# Putative sugar phosphate isomerase YwlF (ywlF), Bacillus subtilis

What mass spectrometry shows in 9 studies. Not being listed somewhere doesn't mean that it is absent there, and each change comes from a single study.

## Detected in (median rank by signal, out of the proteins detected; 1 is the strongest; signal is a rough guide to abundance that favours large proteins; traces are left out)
• spores and germinating cells: #400 of 1500 (1 study)
• pellicle biofilm: #580 of 2500 (1 study)
• cultured cells: #520 of 1700 (6 studies, 210 to 1200)
• spores: #480 of 1300 (1 study)

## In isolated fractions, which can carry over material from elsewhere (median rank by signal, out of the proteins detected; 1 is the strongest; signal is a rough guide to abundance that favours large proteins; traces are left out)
• cultured cells, soluble fraction: #290 of 1700 (1 study)

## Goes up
• 3% ethanol (60 min) vs untreated [Bacillus subtilis PY79 wild-type cells]: 1.8x (n=3)
• 3% ethanol (60 min) vs untreated, in stressosome deletion strain [Bacillus subtilis PY79 cells with clean deletion of rsbRA-rsbS and all other stressosome components]: 1.7x (n=3)
• 3% ethanol (60 min) vs untreated, in rsbRA/rsbS stop-codon strain [Bacillus subtilis PY79 cells with stop codons in rsbRA and rsbS and deletion of other stressosome components]: 1.6x (n=3)
• 20 h vs 8 h of biofilm growth [pellicle biofilm of Bacillus subtilis NCIB 3610]: 1.6x (n=3)

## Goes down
• ymcA deletion vs wild type, late exponential phase [Bacillus subtilis 168 cells grown in LB]: 1.6x (n=4)